CDH1 (Cadherin-1) in Bos taurus

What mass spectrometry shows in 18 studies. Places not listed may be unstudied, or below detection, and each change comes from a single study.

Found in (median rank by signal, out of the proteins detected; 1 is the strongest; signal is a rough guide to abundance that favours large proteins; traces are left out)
- rumen wall	rank 140 of 560 (1 study)
- blastocyst	rank 350 of 2200 (2 studies, 260 to 430)
- sperm	rank 430 of 1700 (1 study)
- Brie cheese (microbial community with Bos taurus)	rank 390 of 1400 (1 study)
- milk	rank 220 of 410 (2 studies, 200 to 230)
- cottage cheese (microbial community with Bos taurus)	rank 280 of 700 (1 study)
- milk (Bos mutus with Bos taurus)	rank 230 of 410 (1 study)
- blood serum	rank 230 of 400 (1 study)
- rumen epithelium	rank 700 of 3000 (1 study)
- yogurt (microbial community with Bos taurus)	rank 320 of 580 (1 study)
- embryo	rank 600 of 1700 (1 study)
- 8-12 cell embryo	rank 630 of 1600 (1 study)
- submandibular gland	rank 890 of 3100 (1 study)
- 4-6 cell embryo	rank 780 of 1600 (1 study)
- myoblasts	rank 1400 of 4800 (1 study)
- milk somatic cells	rank 970 of 1500 (1 study)
- kidney	rank 1900 of 5200 (1 study)
- anterior pituitary	rank 2100 of 3800 (1 study)
- arcuate nucleus	rank 2700 of 4300 (1 study)

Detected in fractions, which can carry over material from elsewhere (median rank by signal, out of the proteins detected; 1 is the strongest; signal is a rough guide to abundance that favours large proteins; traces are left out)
- blood serum, filter-retained particles	rank 240 of 1100 (1 study)
- seminal plasma, extracellular vesicles	rank 520 of 1800 (1 study)
- uterine fluid, extracellular vesicles	rank 640 of 2100 (1 study)

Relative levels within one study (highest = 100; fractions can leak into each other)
- blastocyst 100, 8-12 cell embryo 32, 4-6 cell embryo 25

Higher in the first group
- conventional differentiation medium vs undifferentiated myoblasts in myoblast medium [primary bovine myoblast lines derived from skeletal muscle and expanded in culture]: 2.8-fold (n=2)

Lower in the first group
- heat inactivation after EV depletion vs no heat inactivation [small extracellular vesicles isolated by ultracentrifugation from foetal bovine serum]: 2.2-fold (n=3)
- heat inactivation after EV depletion vs heat inactivation before EV depletion [small extracellular vesicles isolated by ultracentrifugation from foetal bovine serum]: 2.6-fold (n=3)